Title: NME1-NME2 (Nucleoside diphosphate kinase) in Homo sapiens

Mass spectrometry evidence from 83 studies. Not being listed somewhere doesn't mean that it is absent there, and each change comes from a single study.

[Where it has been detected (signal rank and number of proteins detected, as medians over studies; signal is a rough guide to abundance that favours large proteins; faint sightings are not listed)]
* MD55A3 cells  no. 47 of 7700 (1 study)
* K029A cells  no. 48 of 6600 (1 study)
* JSQ-3 cells  no. 35 of 3300 (1 study)
* GSC456 glioblastoma stem cells  no. 53 of 7000 (1 study)
* Ewing sarcoma cells  no. 64 of 7300 (1 study)
* SQ20B cells  no. 45 of 3200 (1 study)
* gingival fibroblasts (Homo sapiens with Human alphaherpesvirus 1)  no. 68 of 5200 (1 study)
* T-ALL cells  no. 86 of 7500 (1 study)
* kidney tubular epithelial cells  no. 100 of 9200 (1 study)
* urothelial cells  no. 110 of 7500 (1 study)
* urothelial cells (Homo sapiens with BK polyomavirus)  no. 110 of 7500 (1 study)
* BT-20 cells  no. 120 of 8100 (1 study)
* renal proximal tubular epithelial cells (Homo sapiens with BK polyomavirus)  no. 140 of 7500 (1 study)
* renal proximal tubular epithelial cells  no. 140 of 7500 (1 study)
* coronary artery smooth muscle cells  no. 100 of 3600 (2 studies, 96 to 100)
* N/TERT keratinocytes  no. 120 of 4700 (1 study)
* iPSC-derived neurons  no. 140 of 6300 (2 studies, 100 to 170)
* 92-1 cells  no. 98 of 2900 (1 study)
* UPMM3 cells  no. 100 of 3200 (1 study)
* SNU-475 cells  no. 60 of 1000 (1 study)
* iPSC-derived astrocytes (Homo sapiens with JC polyomavirus)  no. 160 of 7600 (1 study)
* UPMM2 cells  no. 100 of 3000 (1 study)
* SCC61 cells  no. 110 of 3300 (1 study)
* UPMD2 cells  no. 120 of 3200 (1 study)
* NALM-6 cells  no. 190 of 8100 (1 study)
* pancreatic islets  no. 160 of 4700 (1 study)
* neutrophils  no. 130 of 2700 (2 studies, 110 to 140)
* ARPE-19 cells  no. 230 of 8300 (1 study)
* RPMI 8226 cells  no. 100 of 1600 (1 study)
* HGEK-16 gingival keratinocytes (Homo sapiens with Aggregatibacter aphrophilus with Aggregatibacter actinomycetemcomitans)  no. 160 of 3300 (1 study)
* T2 cells  no. 190 of 4700 (1 study)
* LNCaP-abl cells  no. 130 of 1900 (1 study)
* HGEK-16 gingival keratinocytes (Homo sapiens with Aggregatibacter aphrophilus)  no. 180 of 3300 (1 study)
* ocular surface  no. 130 of 1600 (1 study)
* HGEK-16 gingival keratinocytes (Homo sapiens with Aggregatibacter actinomycetemcomitans)  no. 190 of 3300 (1 study)
* HGEK-16 gingival keratinocytes  no. 190 of 3100 (1 study)
* craniopharyngioma  no. 260 of 5300 (1 study)
* proximal tubular epithelial cells  no. 290 of 6400 (1 study)
* BPH1 cells  no. 150 of 1600 (1 study)
* liver microtissues  no. 140 of 1300 (1 study)
* uterine fluid  no. 220 of 2400 (1 study)
* BEAS-2B cells  no. 240 of 2500 (1 study)
* infrarenal aorta  no. 240 of 2300 (1 study)
* olfactory neuroepithelial cells  no. 270 of 2900 (1 study)
* prefrontal cortex  no. 350 of 5100 (2 studies, 140 to 570)
* lung microvascular endothelial cells  no. 340 of 4600 (1 study)
* hTERT-BJ-5ta fibroblasts  no. 260 of 2300 (1 study)
* LM2 cells  no. 480 of 7400 (1 study)
* mature monocyte-derived dendritic cells  no. 350 of 3800 (1 study)
* mural thrombus  no. 240 of 1700 (1 study)
* mature monocyte-derived dendritic cells (Homo sapiens with human herpesvirus 1)  no. 370 of 3800 (1 study)
* retina  no. 280 of 2100 (1 study)
* monocyte-derived mature dendritic cells  no. 390 of 3900 (1 study)
* mature monocyte-derived dendritic cells (Homo sapiens with human herpesvirus 2)  no. 380 of 3800 (1 study)
* monocyte-derived mature dendritic cells (Homo sapiens with Human alphaherpesvirus 1)  no. 400 of 3900 (1 study)
* Hs 578T cells  no. 530 of 5800 (1 study)
* monocyte-derived mature dendritic cells (Homo sapiens with Human alphaherpesvirus 2)  no. 440 of 3900 (1 study)
* mitral valve  no. 400 of 3000 (1 study)
* OMM2.3 cells  no. 430 of 3300 (1 study)
* hair shaft  no. 170 of 440 (1 study)
* HepaRG cells  no. 380 of 2200 (1 study)
* bronchoalveolar lavage fluid  no. 360 of 1400 (2 studies, 260 to 450)
* mammary gland  no. 500 of 950 (1 study)
* cervical squamous cell carcinoma cells  no. 1700 of 6300 (1 study)

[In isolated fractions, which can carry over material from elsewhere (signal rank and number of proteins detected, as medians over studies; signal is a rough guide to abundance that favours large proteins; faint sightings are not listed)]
* tumoroids, culture medium  no. 5 of 760 (1 study)
* JEG-3 cells, extracellular vesicles (Homo sapiens with Zika virus)  no. 29 of 1600 (1 study)
* N/TERT keratinocytes, culture medium  no. 24 of 740 (1 study)
* JEG-3 cells, extracellular vesicles  no. 61 of 1600 (1 study)
* brain microvascular endothelial cells, extracellular vesicles  no. 60 of 1500 (1 study)
* kidney organoids, cellular fraction  no. 110 of 4100 (1 study)
* fetal cortex cerebroids, cellular CHAPS-soluble fraction  no. 100 of 2700 (1 study)
* Expi293F cells, extracellular vesicles  no. 120 of 2900 (1 study)
* HPDE H6c7 cells, culture medium  no. 58 of 510 (1 study)
* C-33 A cells, cytoplasm  no. 170 of 2300 (1 study)
* hTERT-RPE1 cells, culture medium  no. 91 of 540 (1 study)
* seminal plasma, extracellular vesicles  no. 180 of 2200 (1 study)
* white matter, extracellular vesicles  no. 240 of 3500 (1 study)
* kidney organoids, extracellular matrix  no. 250 of 3500 (1 study)
* HCT116 cells, extracellular vesicles  no. 120 of 630 (1 study)
* fetal cortex cerebroids, soluble ECM fraction  no. 280 of 2800 (1 study)
* HUVEC, extracellular vesicles (Homo sapiens with Zika virus)  no. 140 of 660 (1 study)
* SiHa cells, cytoplasm  no. 300 of 2200 (1 study)
* HEK293T cells, mitochondria  no. 370 of 2900 (1 study)
* PLB-985 cells, extracellular vesicles  no. 270 of 1500 (1 study)
* PLB-985 cells, extracellular vesicles (Homo sapiens with Aspergillus fumigatus)  no. 280 of 1500 (1 study)
* KU812 cells, RNA-binding proteome  no. 280 of 1400 (1 study)
* urine, extracellular vesicles  no. 320 of 1700 (3 studies, 140 to 420)
* cingulate gyrus, sarkosyl-insoluble fraction  no. 270 of 1100 (1 study)
* retina, extracellular vesicles  no. 300 of 1300 (1 study)
* glomerulus, cellular fraction  no. 410 of 2300 (1 study)
* RPE-1 cells, cell-derived extracellular matrix  no. 360 of 1200 (1 study)
* kidney tubulointerstitium, cellular fraction  no. 560 of 2000 (1 study)
* HEK293T cells, lysosomes  no. 720 of 2700 (1 study)
* Huh7 cells, nucleus  no. 960 of 4200 (1 study)

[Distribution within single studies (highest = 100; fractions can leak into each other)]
* HCC1599 cells 100, HCC1937 cells 87, MDA-MB-231 cells 76, MDA-MB-453 cells 62, down to MDA-MB-468 cells 52

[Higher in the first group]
* surgically resected breast tissue from patients with triple-negative breast cancer | triple-negative breast tumor vs matched adjacent non-tumor tissue | 1.6x (n=9)

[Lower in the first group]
* immortalized human gingival keratinocyte HGEK-16 cells | HK83 Δtle5 Δglh vs wild-type HK83, both with A. actinomycetemcomitans JP2 | 2x (n=6)
* human iPSC-derived cardiomyocytes | day 60 vs day 5 of maturation, wild type | 2x (n=3)
* human KOLF2.1J iPSCs differentiated into neurons in culture | day 3 of neuronal differentiation vs undifferentiated iPSCs | 1.6x (n=5)
* human KOLF2.1J iPSCs differentiated into neurons in culture | day 7 of neuronal differentiation vs undifferentiated iPSCs | 2.1x (n=5)
* human NGN3-inducible iPSC-derived neurons (NGN3m line) differentiated in culture | day 5 vs day 0 of doxycycline-induced NGN3 differentiation | 1.8x (n=3)
* human NGN3-inducible iPSC-derived neurons (NGN3m line) differentiated in culture | day 5 vs day 3 of doxycycline-induced NGN3 differentiation | 2.1x (n=3)
* human Ff-I01 iPSCs differentiated into hepatocyte-like cells in 2D culture | day 7 of differentiation vs day 0 iPSCs | 2.9x (n=3)
* human Ff-I01 iPSCs differentiated into hepatocyte-like cells in 2D culture | day 9 of differentiation vs day 0 iPSCs | 3x (n=3)
* human Ff-I01 iPSCs differentiated into hepatocyte-like cells in 2D culture | day 11 of differentiation vs day 0 iPSCs | 3.3x (n=3)
* human Ff-I01 iPSCs differentiated into hepatocyte-like cells in 2D culture | day 13 of differentiation vs day 0 iPSCs | 3x (n=3); this study has 2 more such comparisons
* human MCF7 breast cancer cells | co-culture with MDA-MB-231 cells (24 h, Transwell) vs culture alone | 1.3x (n=3)
* human SH-SY5Y neuroblastoma cells | retinoic acid in 10% FBS for 6 days vs undifferentiated | 1.6x (n=3)
* human SH-SY5Y neuroblastoma cells | retinoic acid then retinoic acid plus TPA in 10% FBS for 6 days vs undifferentiated | 1.5x (n=3)
* human SH-SY5Y neuroblastoma cells | retinoic acid in 3% FBS for 6 days vs undifferentiated | 1.5x (n=3)

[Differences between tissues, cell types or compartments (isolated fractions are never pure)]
* Homo sapiens CD4+ T cells | nucleus vs cytosol, resting cells | 3x lower (n=3)
* Homo sapiens CD4+ T cells | membrane/organelle fraction vs cytosol, resting cells | 2.5x lower (n=3)
* human SW480 colorectal cancer cells | small membrane-bound remnants vs cell lysate | 1.8x lower (n=3)
* human SW620 colorectal cancer cells | small membrane-bound remnants vs cell lysate | 1.5x lower (n=3)

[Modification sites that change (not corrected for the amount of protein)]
* S260 phosphorylation (Q32Q12): human BT20 breast cancer cells | FGF7 (8 min) vs untreated | 6.6x lower (n=2)
* S262 phosphorylation (Q32Q12): human BT20 breast cancer cells | FGF7 (8 min) vs untreated | 4.1x lower (n=2)
* T119 phosphorylation (Q32Q12): human RPE-1 retinal pigment epithelial cells | kinase-dead DYRK1A(K188R)-SFB vs wild-type DYRK1A-SFB overexpression | 1.4x lower (n=4)